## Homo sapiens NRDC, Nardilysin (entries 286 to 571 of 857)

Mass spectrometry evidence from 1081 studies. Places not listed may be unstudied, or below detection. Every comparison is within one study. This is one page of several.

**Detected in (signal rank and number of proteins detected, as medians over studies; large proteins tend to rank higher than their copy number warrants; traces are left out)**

• MOLT-16 cells [#1200 of 3400 (1 study)]
• C-33 A cells [#770 of 1400 (1 study)]
• kidney organoids [#1200 of 3500 (1 study)]
• CD8+ T cells [#1100 of 2900 (1 study)]
• A431 cells [#1600 of 6200 (4 studies, 1100 to 2800)]
• HPB-ALL cells [#1200 of 3200 (1 study)]
• PSN1 cells [#2000 of 8900 (1 study)]
• HFF-1 cells (Homo sapiens with Human betaherpesvirus 5) [#1500 of 5100 (1 study)]
• SGBS preadipocytes [#1100 of 2600 (1 study)]
• MDA-MB-231 cells [#1400 of 4600 (34 studies, middle half 850 to 1700)]
• pelvis bone marrow [#1600 of 5500 (1 study)]
• metastatic pancreatic ductal adenocarcinoma tumor [#1800 of 7000 (1 study)]
• MCF-7 cells [#1400 of 4600 (28 studies, middle half 1200 to 2000)]
• HT-1080 cells [#1500 of 5000 (5 studies, 1100 to 2100)]
• SW1990 cells [#1800 of 7000 (1 study)]
• skeletal muscle fibers [#1100 of 2800 (2 studies, 980 to 1300)]
• LNCaP cells [#1700 of 6100 (6 studies, 1100 to 2500)]
• C1R cells [#1000 of 2200 (1 study)]
• MCF10A cells [#1600 of 5600 (9 studies, middle half 1400 to 2000)]
• ME-1 cells [#1600 of 5800 (1 study)]
• OCI-AML2 cells [#1600 of 5200 (2 studies, 1200 to 2000)]
• H9 embryonic stem cells [#1500 of 4600 (1 study)]
• MDA-MB-415 cells [#1400 of 4000 (1 study)]
• UPMD2 cells [#1200 of 3200 (1 study)]
• U-87 MG cells [#1600 of 5200 (4 studies, 770 to 2000)]
• Flp-In T-REx 293 cells [#2000 of 8300 (1 study)]
• Expi293F cells [#1300 of 3400 (1 study)]
• fibroblasts (Homo sapiens with Human betaherpesvirus 5) [#1800 of 6900 (1 study)]
• H4 neuroglioma cells [#1300 of 3500 (1 study)]
• iPSC-derived astrocytes (Homo sapiens with JC polyomavirus) [#1900 of 7600 (1 study)]
• endothelial cells [#1500 of 4300 (1 study)]
• kidney endothelial cells [#2100 of 8500 (1 study)]
• hepatic progenitor cells [#1300 of 3400 (1 study)]
• SNU-475 cells [#720 of 1000 (1 study)]
• Ramos cells [#1500 of 4500 (5 studies, 1200 to 2000)]
• pancreatic cancer cells [#1900 of 7000 (2 studies, 1800 to 2000)]
• LUHMES cells [#1500 of 4700 (2 studies, 1500 to 1600)]
• H226 cells [#1300 of 3100 (1 study)]
• HLE-B3 cells [#1500 of 4600 (1 study)]
• SK-BR-3 cells [#1700 of 5600 (3 studies, 620 to 3300)]
• NCI-H1650 cells [#1300 of 3300 (1 study)]
• H1299 cells [#1900 of 7300 (3 studies, 1000 to 2300)]
• neural progenitor cells [#1800 of 6500 (4 studies, 360 to 2600)]
• blood outgrowth endothelial cells [#2100 of 8300 (1 study)]
• gingival fibroblasts (Homo sapiens with Human alphaherpesvirus 1) [#1600 of 5200 (1 study)]
• SNU-387 cells [#1800 of 6300 (2 studies, 1100 to 2600)]
• TIG-3 cells [#1900 of 6700 (1 study)]
• MelJuSo cells [#1600 of 5000 (2 studies, 1500 to 1700)]
• low-density neutrophils [#1300 of 3200 (1 study)]
• induced neurons [#1800 of 5900 (5 studies, 1300 to 2100)]
• Capan-2 cells [#1600 of 4900 (1 study)]
• LOUCY cells [#1400 of 3600 (1 study)]
• neuroepithelial stem cells [#1300 of 3200 (1 study)]
• liver endothelial cells [#2100 of 8400 (1 study)]
• ABC-1 cells [#1300 of 3300 (1 study)]
• HaCaT cells (Homo sapiens with Human alphaherpesvirus 1) [#1800 of 5800 (1 study)]
• lung endothelial cells [#2100 of 8500 (1 study)]
• Caki-1 cells [#1200 of 2800 (2 studies, 940 to 1500)]
• AsPC-1 cells [#1700 of 5300 (2 studies, 1500 to 1900)]
• Kasumi-1 cells [#1600 of 4500 (3 studies, 1400 to 1600)]
• HGEK-16 gingival keratinocytes (Homo sapiens with Aggregatibacter aphrophilus with Aggregatibacter actinomycetemcomitans) [#1300 of 3300 (1 study)]
• gastric cancer cell lines [#2000 of 7500 (1 study)]
• OKF6/TERT1 cells [#1500 of 4100 (1 study)]
• HEK293T cells (Homo sapiens with Severe acute respiratory syndrome coronavirus 2) [#1700 of 5200 (1 study)]
• urothelial tumor cells [#1400 of 3700 (1 study)]
• aortic endothelial cells [#1800 of 6100 (2 studies, 1700 to 2000)]
• T cells [#1500 of 3900 (6 studies, 820 to 2100)]
• WI-38 cells [#1200 of 2500 (1 study)]
• A549-ACE2 cells (Homo sapiens with Severe acute respiratory syndrome-related coronavirus) [#1800 of 5700 (1 study)]
• synovial membrane [#2000 of 7000 (1 study)]
• monocyte-derived macrophages [#1800 of 5800 (5 studies, 800 to 3600)]
• AGS cells [#1700 of 5300 (3 studies, 1600 to 2000)]
• brain microvascular endothelial cells [#1700 of 4900 (5 studies, 1200 to 2000)]
• blood platelets [#1400 of 3700 (2 studies, 1300 to 1600)]
• iPSC-derived microglia [#1900 of 6500 (3 studies, 1400 to 2100)]
• WPMY-1 cells [#1300 of 3100 (1 study)]
• GSC456 glioblastoma stem cells [#2000 of 7000 (1 study)]
• urothelial tumoroids [#1500 of 3800 (1 study)]
• 22Rv1 cells [#1700 of 5200 (7 studies, 960 to 3400)]
• tear fluid [#1300 of 3000 (3 studies, 1000 to 1900)]
• Hs 766T cells [#1200 of 2400 (2 studies, 1000 to 1300)]
• imBMEP-A cells [#1400 of 3500 (1 study)]
• cardiac endothelial cells [#2200 of 8400 (1 study)]
• NCI-H838 cells [#1400 of 3100 (1 study)]
• LX-2 cells [#2100 of 7300 (2 studies, 2000 to 2200)]
• HMy2.C1R cells [#2200 of 7700 (1 study)]
• pluripotent stem cells [#1900 of 5600 (1 study)]
• VM-Cub-1 cells [#1200 of 2400 (1 study)]
• induced regulatory T cells [#1500 of 3500 (1 study)]
• EGI-1 cells [#1900 of 5800 (1 study)]
• limbal epithelial stem cells [#1600 of 4100 (1 study)]
• HepG2 cells [#2000 of 6400 (18 studies, middle half 1700 to 2600)]
• HPAF-II cells [#1500 of 3800 (2 studies, 1200 to 1900)]
• hepatic stellate cells [#2000 of 6400 (1 study)]
• lung microvascular endothelial cells [#1700 of 4600 (1 study)]
• cerebral organoids [#2000 of 6100 (7 studies, 1500 to 2500)]
• KM12 cells [#1900 of 5500 (2 studies, 950 to 2800)]
• UPMM3 cells [#1400 of 3200 (1 study)]
• SW1463 cells [#2400 of 8600 (1 study)]
• CD8+ CAR-T cells [#2000 of 6400 (1 study)]
• HUVEC [#2100 of 6500 (5 studies, 910 to 2800)]
• telencephalic organoids [#2000 of 5900 (1 study)]
• SW480 cells [#2100 of 6900 (7 studies, 690 to 2600)]
• Calu-3 cells [#2200 of 7400 (2 studies, 2100 to 2300)]
• A431/CCKBR cells [#1500 of 3500 (1 study)]
• platelets [#1500 of 3500 (5 studies, 1200 to 1800)]
• A549 cells (Homo sapiens with Severe acute respiratory syndrome coronavirus 2) [#1600 of 4100 (4 studies, 1400 to 1900)]
• AC16 cells (Homo sapiens with Severe acute respiratory syndrome coronavirus 2) [#1700 of 4400 (1 study)]
• SUIT-2 cells [#1300 of 2500 (1 study)]
• HEL cells [#1900 of 5500 (1 study)]
• HPDE cells [#1300 of 2500 (1 study)]
• NB4 cells [#1800 of 4900 (2 studies, 1400 to 2200)]
• triple-negative breast cancer cells [#1200 of 2300 (1 study)]
• peripheral blood mononuclear cells [#2000 of 6100 (4 studies, 1300 to 2900)]
• iPSC-derived neurons [#2100 of 6800 (6 studies, 1400 to 3500)]
• SU.86.86 cells [#2300 of 7900 (1 study)]
• HGEK-16 gingival keratinocytes [#1400 of 3100 (1 study)]
• ChiPS4 cells [#1600 of 3900 (1 study)]
• ECRF24 cells [#1500 of 3300 (1 study)]
• lung tumor [#2100 of 6600 (3 studies, 1900 to 3200)]
• HFF-1 cells (Homo sapiens with Monkeypox virus) [#1400 of 3000 (1 study)]
• iPSC-derived dopaminergic neurons [#2500 of 8800 (1 study)]
• H441 cells [#2300 of 7700 (2 studies, 2100 to 2500)]
• granulosa cells [#1800 of 4600 (3 studies, 1100 to 2000)]
• D283 Med cells [#2600 of 9600 (1 study)]
• patient-derived tumoroids [#2100 of 6600 (1 study)]
• mature monocyte-derived dendritic cells [#1600 of 3800 (1 study)]
• HCC1937 cells [#1700 of 4100 (1 study)]
• stratum corneum [#1600 of 3500 (1 study)]
• myoblasts [#1400 of 2700 (2 studies, 1200 to 1500)]
• Ishikawa cells [#1900 of 5400 (2 studies, 1900 to 2000)]
• prostate cancer cells [#2400 of 8400 (2 studies, 2300 to 2500)]
• skin organoid epidermis [#2200 of 7100 (1 study)]
• differentiated neural progenitor cells [#2100 of 5900 (1 study)]
• intermediate monocytes [#1700 of 4100 (1 study)]
• SK-N-BE(2) cells [#2200 of 6600 (2 studies, 1600 to 2800)]
• blood neutrophils [#1700 of 4000 (7 studies, 330 to 2600)]
• peripheral blood AML blasts [#2000 of 5500 (1 study)]
• nasal mucosa [#1700 of 4000 (1 study)]
• Caco-2 cells (Homo sapiens with Severe acute respiratory syndrome coronavirus 2) [#1900 of 5100 (4 studies, 1300 to 3200)]
• 786-O cells [#1300 of 2200 (1 study)]
• UPMM2 cells [#1500 of 3000 (1 study)]
• CD4+ CAR-T cells [#2000 of 5100 (1 study)]
• monocyte-derived mature dendritic cells (Homo sapiens with Human alphaherpesvirus 1) [#1700 of 3900 (1 study)]
• CD34+ hematopoietic stem/progenitor cells [#2300 of 7000 (1 study)]
• low-grade serous ovarian carcinoma cell lines [#2000 of 5500 (1 study)]
• PeTa cells [#1700 of 3700 (1 study)]
• peripheral blood leukocytes [#1800 of 4100 (1 study)]
• SK-MEL-239 cells [#1900 of 4700 (1 study)]
• HGEK-16 gingival keratinocytes (Homo sapiens with Aggregatibacter aphrophilus) [#1600 of 3300 (1 study)]
• LS180 cells [#2900 of 11000 (1 study)]
• MKL-1 cells (Homo sapiens with Merkel cell polyomavirus) [#1700 of 3900 (1 study)]
• bone marrow reticulocytes [#1200 of 1700 (1 study)]
• TT cells [#2500 of 8100 (1 study)]
• bronchoalveolar lavage fluid [#1200 of 2000 (3 studies, 940 to 3200)]
• valve interstitial cells [#2400 of 7600 (1 study)]
• double-positive cells [#2100 of 5800 (1 study)]
• KM12C cells [#2300 of 6800 (1 study)]
• synovial fibroblasts [#2200 of 6000 (1 study)]
• BT40 cells [#1900 of 4600 (1 study)]
• pluripotent stem cell-derived neurons [#1800 of 4100 (1 study)]
• Tig120 fibroblasts [#1700 of 3500 (1 study)]
• bone marrow mesenchymal progenitor cells [#1700 of 3500 (1 study)]
• DKFZ-BT66 cells [#2100 of 5700 (1 study)]
• myoblasts (Homo sapiens with Zika virus) [#1600 of 3300 (1 study)]
• H1944 cells [#1500 of 2700 (1 study)]
• pelvis [#2100 of 5400 (1 study)]
• monocyte-derived mature dendritic cells (Homo sapiens with Human alphaherpesvirus 2) [#1800 of 3900 (1 study)]
• endothelial colony forming cells [#2600 of 8300 (1 study)]
• esophagus [#2200 of 5800 (3 studies, 860 to 2600)]
• pancreatic duct-like organoids [#1900 of 4200 (1 study)]
• brown adipocytes [#1600 of 3100 (1 study)]
• VCaP cells [#2300 of 6300 (2 studies, 1800 to 2700)]
• OE33 cells [#2100 of 5500 (1 study)]
• anterior lens capsule [#2100 of 5500 (1 study)]
• skin [#1800 of 3700 (7 studies, 570 to 2900)]
• RPTEC/TERT1 cells [#1700 of 3300 (2 studies, 1500 to 1900)]
• JeKo-1 cells [#2100 of 5500 (1 study)]
• monocytes [#1600 of 3200 (2 studies, 1100 to 2200)]
• skeletal muscle [#2000 of 4700 (3 studies, 540 to 2400)]
• iPSC-derived cardiomyocytes [#2300 of 6200 (5 studies, 1300 to 3800)]
• SU-DIPGXIII cells [#1500 of 2600 (1 study)]
• 143B cells [#2000 of 4500 (1 study)]
• coronary artery smooth muscle cells [#1700 of 3600 (2 studies, 1700 to 1800)]
• differentiated neurons [#1600 of 3200 (1 study)]
• SK-MEL-2 cells [#2400 of 6600 (1 study)]
• iPS cells [#1800 of 3800 (4 studies, 1200 to 2000)]
• stem cell-derived islets [#2000 of 4700 (1 study)]
• mature monocyte-derived dendritic cells (Homo sapiens with human herpesvirus 1) [#1800 of 3800 (1 study)]
• neutrophils [#2100 of 5000 (1 study)]
• DLD-1 cells [#1900 of 4200 (8 studies, middle half 1700 to 2400)]
• tonsil [#2100 of 5000 (1 study)]
• AMO-1 cells [#2100 of 5300 (1 study)]
• CHP-212 cells [#1300 of 1900 (1 study)]
• intestinal epithelial cell monolayers [#2200 of 5500 (1 study)]
• OVCAR-3 cells [#2800 of 8700 (2 studies, 1800 to 3700)]
• RCC4 cells [#2400 of 6300 (1 study)]
• mature monocyte-derived dendritic cells (Homo sapiens with human herpesvirus 2) [#1800 of 3800 (1 study)]
• pancreatic β-like cell spheroids [#1400 of 2400 (1 study)]
• HGEK-16 gingival keratinocytes (Homo sapiens with Aggregatibacter actinomycetemcomitans) [#1700 of 3300 (1 study)]
• KMS-34 cells [#2000 of 4700 (1 study)]
• myotubes [#1800 of 3500 (2 studies, 1200 to 2300)]
• keratinocytes [#1900 of 4100 (6 studies, 1000 to 2500)]
• BT-20 cells [#1900 of 4000 (1 study)]
• Caki-2 cells [#1700 of 3300 (1 study)]
• vertebra [#2300 of 5700 (1 study)]
• KM12SM cells [#2500 of 6700 (1 study)]
• skull bone marrow [#2000 of 4300 (1 study)]
• monocyte-derived mature dendritic cells [#1900 of 3900 (1 study)]
• leukemic stem/progenitor cells [#2700 of 7800 (1 study)]
• epidermis of skin equivalent [#1800 of 3700 (1 study)]
• vertebra bone marrow [#2200 of 5400 (1 study)]
• umbilical vein endothelial cells [#2300 of 5600 (4 studies, 1400 to 2400)]
• HSMM-C3 cells [#2000 of 4100 (1 study)]
• pancreatic islets [#2200 of 5200 (2 studies, 2200 to 2300)]
• KGN cells [#2000 of 4100 (3 studies, 1200 to 2500)]
• colorectal tumor [#2400 of 6100 (3 studies, 2100 to 3500)]
• midbrain organoids [#2400 of 6300 (1 study)]
• CHME3 cells [#1900 of 3800 (1 study)]
• CFPAC-1 cells [#1500 of 2300 (1 study)]
• microglia [#2600 of 7200 (1 study)]
• cytotrophoblast progenitor cells [#1700 of 2900 (1 study)]
• neurons [#2400 of 5800 (1 study)]
• Huh-7 Lunet cells [#1600 of 2700 (1 study)]
• AML cells [#2400 of 5800 (4 studies, 1000 to 3600)]
• colon organoids [#2300 of 5400 (2 studies, 700 to 3900)]
• MD55A3 cells [#2700 of 7700 (1 study)]
• blastocyst [#2400 of 5800 (1 study)]
• macrophages [#1900 of 3600 (2 studies, 1500 to 2300)]
• 92-1 cells [#1700 of 2900 (1 study)]
• HMEC-1 cells [#1800 of 3300 (1 study)]
• iPSC-derived macrophages [#2100 of 4500 (4 studies, 2000 to 2500)]
• SW48 cells [#1800 of 3400 (1 study)]
• head and neck squamous cell carcinoma tumor [#3100 of 9200 (1 study)]
• right atrium [#2300 of 5300 (1 study)]
• iPSC-derived endothelial cells [#2600 of 6700 (1 study)]
• CD4+ T cells [#2800 of 7700 (2 studies, 1600 to 4000)]
• melanoma [#2700 of 7300 (3 studies, 1200 to 3200)]
• neuroblastoma cells [#2000 of 3800 (1 study)]
• pheochromocytoma cells [#1900 of 3600 (1 study)]
• podocytes [#1700 of 2700 (2 studies, 1400 to 1900)]
• SK-N-SH cells (Homo sapiens with Severe acute respiratory syndrome coronavirus 2) [#2200 of 4600 (1 study)]
• olfactory neuroepithelial cells [#1800 of 2900 (1 study)]
• gingival crevicular fluid (Homo sapiens with microbial community) [#1600 of 2500 (1 study)]
• SW620 cells [#2600 of 6700 (4 studies, 1600 to 3000)]
• H1688 cells [#1500 of 2200 (1 study)]
• C-28/I2 cells [#2000 of 3800 (1 study)]
• bone marrow mesenchymal stromal cells [#2300 of 4800 (2 studies, 1900 to 2600)]
• 451Lu cells [#2100 of 4000 (1 study)]
• pancreatic neuroendocrine neoplasm [#2700 of 7000 (1 study)]
• left atrium [#2400 of 5300 (1 study)]
• peripheral blood leukemia cells [#2500 of 5600 (3 studies, 2100 to 2500)]
• SCaBER cells [#2400 of 5400 (1 study)]
• diffuse intrinsic pontine glioma cells [#1700 of 2600 (1 study)]
• cortical organoids [#2300 of 4900 (3 studies, 2200 to 2700)]
• adipocytes [#2000 of 3700 (2 studies, 1100 to 2900)]
• mobilized peripheral blood CD34+ cells [#3000 of 8300 (1 study)]
• HK-2 cells (Homo sapiens with Severe acute respiratory syndrome coronavirus 2) [#2200 of 4300 (1 study)]
• iPSC-derived cortical neurons [#2500 of 5500 (2 studies, 1500 to 3500)]
• articular chondrocytes [#2900 of 7200 (1 study)]
• skull [#2200 of 4200 (2 studies, 1900 to 2500)]
• primary hepatocytes [#2500 of 5400 (2 studies, 1900 to 3000)]
• white matter [#2800 of 6900 (1 study)]
• medulloblastoma [#3000 of 7700 (2 studies, 2800 to 3100)]
• ovarian tumor [#2900 of 7300 (3 studies, 2000 to 3300)]
• lung [#2900 of 7300 (4 studies, 1500 to 4000)]
• colon mucosa [#2400 of 4900 (1 study)]
• iPSC-derived astrocytes [#2800 of 6800 (4 studies, 1800 to 3600)]
• ACH-3P cells [#1700 of 2600 (1 study)]
• nasal epithelium ALI culture [#2200 of 4300 (1 study)]
• brain organoids (Homo sapiens with Oropouche virus) [#2500 of 5200 (1 study)]
• nasal epithelium ALI culture (Homo sapiens with Severe acute respiratory syndrome coronavirus 2) [#2300 of 4300 (1 study)]
• pancreatic tumor [#3100 of 8200 (2 studies, 3000 to 3200)]
• SK-HEP-1 cells [#2100 of 3600 (1 study)]
• lung adenocarcinoma cells [#2900 of 7100 (2 studies, 1800 to 4100)]
• medulloblastoma tumor [#3200 of 8300 (1 study)]
• enteroids [#2800 of 6300 (1 study)]
• EBC-1 cells [#2900 of 7100 (1 study)]
• breast tumor [#2200 of 4100 (3 studies, 2100 to 2400)]
• iPSC-derived podocytes [#2100 of 3400 (1 study)]
• interventricular septum [#2600 of 5400 (1 study)]
• OMM2.5 cells [#2000 of 3400 (1 study)]
• jejunal enteroids [#2900 of 6700 (1 study)]
• RD cells (Homo sapiens with Enterovirus A71) [#1800 of 2600 (1 study)]
• SK-N-SH cells (Homo sapiens with Japanese encephalitis virus) [#2000 of 3200 (1 study)]
• SK-N-SH cells [#2100 of 3300 (1 study)]